== Trypanosoma brucei Component of motile flagella 2 (Tb927.11.1430) [Tb927.11.1430:mRNA-p1] ==

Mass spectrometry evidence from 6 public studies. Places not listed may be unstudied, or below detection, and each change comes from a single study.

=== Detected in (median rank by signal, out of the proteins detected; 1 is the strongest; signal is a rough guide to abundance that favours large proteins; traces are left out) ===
- bloodstream form — #190 of 3900 (1 study)
- cultured cells — #510 of 3700 (4 studies, 170 to 720)

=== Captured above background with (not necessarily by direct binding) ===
- anti-GFP pull-downs from cryomilled Trypanosoma brucei cells; TbVPS23 pull-down vs untagged control pull-down: 4.4x (n=2)